Slfn1 – Schlafen family member 1, Mus musculus

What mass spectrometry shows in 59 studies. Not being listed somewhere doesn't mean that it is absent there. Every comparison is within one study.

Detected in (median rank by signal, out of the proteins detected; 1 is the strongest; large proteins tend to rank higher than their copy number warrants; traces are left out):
  spleen T cells	no. 490 of 3300 (1 study)
  lymph node T cells	no. 760 of 7000 (1 study)
  lung neutrophils	no. 730 of 4000 (2 studies, 440 to 1000)
  CD4+ T cells	no. 960 of 6300 (8 studies, middle half 750 to 1200)
  spinal cord macrophages	no. 1200 of 8400 (1 study)
  CD8+ T cells	no. 1100 of 6600 (8 studies, middle half 940 to 1900)
  synovial fluid	no. 680 of 2000 (1 study)
  T-cell blasts	no. 1000 of 4100 (1 study)
  blood myeloid cells	no. 1300 of 6000 (1 study)
  T cells	no. 1400 of 6100 (3 studies, 620 to 5100)
  bone marrow neutrophils	no. 1100 of 3700 (2 studies)
  activated splenocytes	no. 1300 of 5000 (1 study)
  kidney abscess (Mus musculus with Staphylococcus aureus)	no. 900 of 2100 (1 study)
  bone marrow monocytes	no. 1400 of 4100 (1 study)
  peritoneal macrophages	no. 2200 of 6800 (1 study)
  bone marrow	no. 2700 of 7600 (2 studies, 2600 to 2900)
  abscess interface (Mus musculus with Staphylococcus aureus)	no. 1500 of 2200 (1 study)
  Th2 cells	no. 3200 of 7200 (2 studies, 2700 to 3700)
  preosteoclasts	no. 2800 of 5600 (1 study)
  Th17 cells	no. 3100 of 6000 (1 study)
  peritoneal exudate cells	no. 2800 of 4700 (1 study)
  Hoxb8-derived neutrophils	no. 2600 of 3900 (1 study)
  bone marrow-derived macrophages	no. 3400 of 6400 (2 studies, 3200 to 3700)
  pelvis	no. 3400 of 6100 (1 study)
  femur	no. 3500 of 6200 (1 study)
  forearm bone	no. 3600 of 6400 (1 study)
  spleen	no. 4600 of 8300 (3 studies, 2000 to 6000)
  bone marrow inflammatory monocytes	no. 4600 of 6700 (1 study)
  thymus	no. 5500 of 8000 (1 study)

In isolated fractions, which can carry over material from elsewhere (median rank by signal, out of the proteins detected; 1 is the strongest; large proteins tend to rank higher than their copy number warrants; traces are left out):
  bone marrow neutrophils, neutrophil extracellular traps	no. 710 of 4600 (1 study)
  bone marrow neutrophils, neutrophil extracellular traps (Mus musculus with SFTS virus)	no. 790 of 4200 (1 study)

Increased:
  Myc knockout vs control — splenic follicular B cells from mice, sorted and activated in culture with anti-IgM and IL-4 for 24 h — 1.8x (n=3)
  LPS and IL-4 (24 h) vs naive — CD19+ B cells sorted from lymph nodes of adult C57BL/6 mice — 2.9x (n=3)
  Compound 27 Elovl1 inhibitor (5 days) vs vehicle — cytoplasmic fraction of bone marrow cells from INR leukemic mice co-cultured with bone marrow endothelial cells — 4.1x (n=3)
  Compound 27 Elovl1 inhibitor (7 days) vs vehicle — membrane fraction of bone marrow cells from INR leukemic mice co-cultured with bone marrow endothelial cells — 1.5x (n=3)
  LPS (24 h) vs untreated, wild type — bone marrow-derived macrophages from mice — 2.3x (n=3)
  LPS (48 h) vs untreated, wild type — bone marrow-derived macrophages from mice — 2.6x (n=3)
  LPS (10 ng/ml, 24 h) vs untreated — bone marrow-derived macrophages differentiated in vitro with M-CSF from C57BL/6J mice — 5x (n=4)
  FOXK1 overexpression vs empty vector, both activated with CD3/CD28 for 48 h — primary CD4+ T cells from mice transduced with a Foxk1 vector vs primary CD4+ T cells from mice transduced with an empty vector — 1.8x (n=4)
  day 4 neutrophils vs day 0 progenitors, control cells — neutrophils differentiated from mouse Hoxb8 cells for 4 days vs mouse Hoxb8 cell-derived progenitors, before differentiation — quantified only in d4 control (n=3)
  CDAHFD vs regular chow — liver of mice — quantified only in CDAHFD (n=6)
  LPS (100 ng/ml, 24 h) vs untrained — macrophages differentiated in culture from mouse Hoxb8 progenitors with M-CSF — quantified only in LPS (n=4)
  poly(I:C) (10 µg/ml, 24 h) vs untrained — macrophages differentiated in culture from mouse Hoxb8 progenitors with M-CSF — quantified only in poly(I:C) (n=4)
  imiquimod with vehicle gel vs vehicle gel only — back skin of adult mice — quantified only in IMQ + vehicle (n=6)
  4 weeks vs 1 week of age — spleen of C57BL/6J mice — 5.2x (n=10)

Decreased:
  activated vs naive — primary B cells from mouse lymph nodes — quantified only in Naive (n=3)
  anti-CD40 (40 h) vs naive — B cells purified from lymph nodes of adult C57BL/6 mice — quantified only in naive (n=3)
  anti-IgM (40 h) vs naive — B cells purified from lymph nodes of adult C57BL/6 mice — quantified only in naive (n=3)
  anti-IgM + anti-CD40 (40 h) vs naive — B cells purified from lymph nodes of adult C57BL/6 mice — quantified only in naive (n=3)
  anti-IgM + anti-CD40 + IL-4 (40 h) vs naive — B cells purified from lymph nodes of adult C57BL/6 mice — quantified only in naive (n=3)
  anti-IgM + IL-4 (40 h) vs naive — B cells purified from lymph nodes of adult C57BL/6 mice — quantified only in naive (n=3)
  chronic inflammation vs control, in CD11b-low precursors — Ly6C-high CD11b-low monocytes (homeostatic osteoclast precursors) sorted from bone marrow of mice — 2.4x (n=4)
  CD3/CD28 activation for 24 h vs non-stimulated, empty vector — primary CD4+ T cells from mice transduced with an empty vector — 1.9x (n=4)
  CD3/CD28 activation for 48 h vs non-stimulated, empty vector — primary CD4+ T cells from mice transduced with an empty vector — 3.7x (n=4)
  CD3/CD28 stimulation for 48 h vs not stimulated, Foxk1 knockout — CD8+ T cells from wild-type mice — 4.7x (n=4)
  CCDC134 knockout vs control sgRen — Hoxb8-immortalized myeloid progenitors from C57BL/6 mice differentiated into macrophages in culture — 2.1x (n=4)
  24 h activation with anti-CD3/CD28 vs resting, young mice — naive CD4+ T cells purified from spleens of mice — 3.1x (n=3)
  zileuton vs vehicle gel, both with imiquimod — back skin of adult mice — quantified only in IMQ + vehicle (n=6)
  anti-IL-17RA antibody vs vehicle gel, both with imiquimod — back skin of adult mice — 1.5x (n=6)
  cold (5 °C) vs thermoneutral (30 °C), 3 weeks — subcutaneous white adipose tissue of male C57BL/6J mice — 1.6x (n=5)
  pathogenic Th2 (TSLP + anti-GITR) vs classical Th2 polarisation, in HDAC1 knockout cells — in vitro polarised CD4+ T cells from spleen and lymph nodes of mice — 1.6x (n=4)

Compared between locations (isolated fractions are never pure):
  CD11b-high vs CD11b-low precursors, both from control mice — Mus musculus bone marrow monocytes — 6.3x higher (n=4)
  abscess vs cortex, 4 days post infection — Mus musculus — quantified only in Abscess 4 dpi (n=3)
  CD8+ vs CD4+ T-cell blast lysate — Mus musculus T-cell blasts — 2.5x lower (n=3)